## Nuclear receptor corepressor 2 (NCOR2), Gallus gallus [A0A3Q2UH07]

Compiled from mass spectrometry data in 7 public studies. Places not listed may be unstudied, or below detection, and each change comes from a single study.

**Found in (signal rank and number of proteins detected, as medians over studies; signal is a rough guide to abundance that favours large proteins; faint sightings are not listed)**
- bursa of Fabricius (Gallus gallus with Reticuloendotheliosis virus)	rank 590 of 5600 (1 study)
- midbrain	rank 1600 of 5800 (1 study)
- liver	rank 3100 of 5300 (1 study)
- chondrogenic micromass culture	rank 3700 of 5900 (1 study)

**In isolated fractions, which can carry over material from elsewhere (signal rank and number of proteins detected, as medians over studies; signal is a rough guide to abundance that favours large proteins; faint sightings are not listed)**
- DT40 cells, chromatin	rank 350 of 4200 (1 study)

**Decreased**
- chondrogenic micromass cultures from chicken embryonic limb bud chondroprogenitor cells; day 15 vs day 1 of chondrogenic culture: 1.7× (n=3)

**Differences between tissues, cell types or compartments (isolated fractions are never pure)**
- Gallus gallus embryo cells; migrasomes (collagen) vs cell body: 2.3× lower (n=3)
- Gallus gallus embryo cells; migrasomes (trypsin) vs cell body: 2× lower (n=2)

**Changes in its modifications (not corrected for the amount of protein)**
- S899 phosphorylation (A0A3Q2UH07): chicken embryos (blastoderm); diapause (cold storage at 16 °C for about a week) vs fresh: 1.3× lower (n=3)
- S899 phosphorylation (A0A3Q2UH07): chicken embryos (blastoderm); 4 h incubation at 37.8 °C vs diapause: 1.8× higher (n=3)